Bacillus subtilis thrS – Threonine--tRNA ligase 1

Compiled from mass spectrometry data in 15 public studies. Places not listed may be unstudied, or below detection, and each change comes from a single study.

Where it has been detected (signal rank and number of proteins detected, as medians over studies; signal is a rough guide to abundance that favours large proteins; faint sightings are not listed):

• pellicle biofilm — rank 200 of 2500 (1 study)
• spores — rank 160 of 1500 (2 studies, 120 to 210)
• cultured cells — rank 230 of 1600 (9 studies, middle half 140 to 270)
• spores and germinating cells — rank 290 of 1500 (1 study)

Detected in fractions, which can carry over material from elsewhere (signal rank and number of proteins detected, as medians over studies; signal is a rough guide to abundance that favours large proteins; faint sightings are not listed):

• cultured cells, soluble fraction — rank 160 of 1700 (1 study)
• cultured cells, cytosol — rank 220 of 930 (2 studies, 200 to 240)

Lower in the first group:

• 3% ethanol (60 min) vs untreated, in stressosome deletion strain, in Bacillus subtilis PY79 cells with clean deletion of rsbRA-rsbS and all other stressosome components: 1.5-fold (n=3)